## Macaca mulatta Adipocyte plasma membrane-associated protein (APMAP)

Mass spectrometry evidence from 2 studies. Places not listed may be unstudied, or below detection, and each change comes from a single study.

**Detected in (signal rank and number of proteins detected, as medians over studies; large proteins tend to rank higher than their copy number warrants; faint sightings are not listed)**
- pituitary gland | rank 280 of 7200 (1 study)
- adrenal gland | rank 440 of 7100 (1 study)
- thymus | rank 440 of 6800 (1 study)
- liver | rank 470 of 4900 (1 study)
- lung | rank 600 of 6200 (1 study)
- cecum | rank 610 of 6500 (1 study)
- thyroid gland | rank 560 of 5000 (1 study)
- pancreas | rank 600 of 5300 (1 study)
- supramarginal gyrus | rank 690 of 6200 (1 study)
- hypothalamus | rank 700 of 6100 (1 study)
- fallopian tube | rank 740 of 6400 (1 study)
- hippocampus | rank 750 of 5800 (1 study)
- spleen | rank 820 of 6400 (1 study)
- ovary | rank 700 of 4400 (1 study)
- frontal pole | rank 840 of 6000 (1 study)
- stomach | rank 950 of 6600 (1 study)
- superior temporal gyrus | rank 940 of 6000 (1 study)
- skin of back | rank 900 of 5300 (1 study)
- kidney | rank 980 of 5900 (1 study)
- facial skin | rank 820 of 3400 (1 study)
- ileocecum | rank 1100 of 5300 (1 study)
- uterus | rank 1000 of 4800 (1 study)
- aortic arch | rank 1100 of 4800 (1 study)
- carotid artery | rank 1100 of 4500 (1 study)
- duodenum | rank 1400 of 5900 (1 study)
- heart | rank 1200 of 3300 (1 study)
- dorsolateral prefrontal cortex | rank 690 of 1100 (1 study)
- entorhinal cortex | rank 770 of 1300 (1 study)
- primary visual cortex | rank 760 of 1200 (1 study)
- femoral artery | rank 1500 of 3500 (1 study)
- femoral vein | rank 1500 of 3300 (1 study)
- skeletal muscle | rank 1400 of 2000 (1 study)

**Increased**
- aortic arch of female rhesus macaques; elderly (23-27 years) vs young adult (7-8 years): 2.2× (n=4)